GDSL esterase/lipase At3g50400 (At3g50400) in Arabidopsis thaliana

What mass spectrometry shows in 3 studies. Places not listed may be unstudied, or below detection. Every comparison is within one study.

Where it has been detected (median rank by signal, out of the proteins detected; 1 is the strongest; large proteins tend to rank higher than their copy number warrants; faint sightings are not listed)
* root [#3500 of 7800 (2 studies, 2700 to 4300)]

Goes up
* nitrogen starvation vs control with nitrogen — Arabidopsis thaliana Col-0 plants — quantified only in nitrogen starvation (n=4)

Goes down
* nitrogen starvation vs control with nitrogen, in atg8 nine-gene mutant — Arabidopsis thaliana plants — 3.1x (n=4)